== Caenorhabditis elegans B0495.7 – Putative endoplasmic reticulum metallopeptidase 1-A [Q09216] ==

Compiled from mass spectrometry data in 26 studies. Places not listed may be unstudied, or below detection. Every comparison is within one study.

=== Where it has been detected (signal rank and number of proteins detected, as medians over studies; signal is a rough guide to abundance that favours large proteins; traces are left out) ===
whole animal — no. 570 of 5500 (2 studies, 400 to 740)
intestine — no. 500 of 2100 (1 study)
L4 larva — no. 810 of 3800 (2 studies, 660 to 960)
whole body — no. 990 of 5200 (6 studies, 260 to 1700)
young adult — no. 1000 of 4900 (3 studies, 430 to 1100)
larva — no. 870 of 3300 (1 study)
gravid adult — no. 1100 of 3400 (1 study)
adult worm — no. 880 of 2100 (1 study)
whole organism — no. 1500 of 4100 (6 studies, 910 to 2200)
dauer larva — no. 1500 of 3100 (1 study)

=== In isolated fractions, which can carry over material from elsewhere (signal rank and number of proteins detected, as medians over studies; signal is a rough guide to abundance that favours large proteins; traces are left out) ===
L4 larva, mitochondria — no. 260 of 5900 (1 study)
whole animal, insoluble fraction — no. 540 of 3900 (1 study)

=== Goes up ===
mobility class C vs mobility class A — single whole aged Caenorhabditis elegans worms — 1.6× (n=10)
mobility class C vs mobility class B — single whole aged Caenorhabditis elegans worms — 1.7× (n=10)
L3 larvae (exiting dauer) vs dauer larvae — whole daf-2(e1370) mutant Caenorhabditis elegans larvae — 3.9× (n=3)

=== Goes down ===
added Hsp17 vs no added chaperone — soluble fraction of lysate from non-synchronized hsp-17 deletion Caenorhabditis elegans heated at 37 °C — quantified only in lysate alone (n=4)
added Sip1 vs no added chaperone — soluble fraction of lysate from non-synchronized hsp-17 deletion Caenorhabditis elegans heated at 37 °C — quantified only in lysate alone (n=4)
added Sip1 vs no added chaperone — insoluble fraction of lysate from non-synchronized hsp-17 deletion Caenorhabditis elegans heated at 37 °C — 1.8× (n=4)
day 5 vs day 1 of adulthood, wild type — whole adult C. elegans worms — 2.6× (n=4)

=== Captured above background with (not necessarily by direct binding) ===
SUTU-7::TurboID pull-down vs rab-3 promoter TurboID control pull-down — streptavidin pull-downs from whole-worm lysates of Caenorhabditis elegans — quantified only in SUTU-7 TurboID (n=3)
SUTU-7::TurboID pull-down in maco-1 mutant vs SEC-61.B TurboID control — streptavidin pull-downs of biotinylated proteins from whole L4/young adult Caenorhabditis elegans MP3 strain — 2.3× (n=3)

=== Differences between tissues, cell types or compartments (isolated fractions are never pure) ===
gonad vs intestine, single-worm tissue — Caenorhabditis elegans — 27× lower (n=6)
gonad vs intestine, tissue pooled from five worms — Caenorhabditis elegans — 13× lower (n=4)
gonad vs intestine — Caenorhabditis elegans — 12× lower (n=3)